**UXT3 (UDP-xylose transporter 3) in Arabidopsis thaliana**

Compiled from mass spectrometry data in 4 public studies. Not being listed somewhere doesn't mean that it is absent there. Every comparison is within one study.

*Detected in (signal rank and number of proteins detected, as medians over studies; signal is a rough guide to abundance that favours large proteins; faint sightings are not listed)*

- cell suspension culture  #3300 of 4800 (1 study)

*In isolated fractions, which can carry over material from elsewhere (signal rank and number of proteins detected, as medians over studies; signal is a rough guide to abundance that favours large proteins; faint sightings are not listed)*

- seed, polysomes  #1600 of 5300 (1 study)

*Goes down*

- imbibed (48 h) vs after-ripened seeds, monosomal fraction [seeds of Arabidopsis thaliana accession Col-0]: 4.5x (n=3)
- 24 h white light vs 0 h (etiolated) [whole seedlings of Arabidopsis thaliana Col-0 grown 3 days in the dark]: 2.2x (n=3)
- 48 h white light vs 0 h (etiolated) [whole seedlings of Arabidopsis thaliana Col-0 grown 3 days in the dark]: 3x (n=3)
- 72 h white light vs 0 h (etiolated) [whole seedlings of Arabidopsis thaliana Col-0 grown 3 days in the dark]: 4x (n=3)
- 96 h white light vs 0 h (etiolated) [whole seedlings of Arabidopsis thaliana Col-0 grown 3 days in the dark]: 3.9x (n=3)
- nitrogen starvation vs control with nitrogen, in atg5 knockout [Arabidopsis thaliana plants]: 22x (n=4)
- nitrogen starvation vs control with nitrogen, in atg7 knockout [Arabidopsis thaliana plants]: quantified only in atg7 control (n=4)
- nitrogen starvation vs control with nitrogen, in atg8 nine-gene mutant [Arabidopsis thaliana plants]: quantified only in atg8 control (n=4)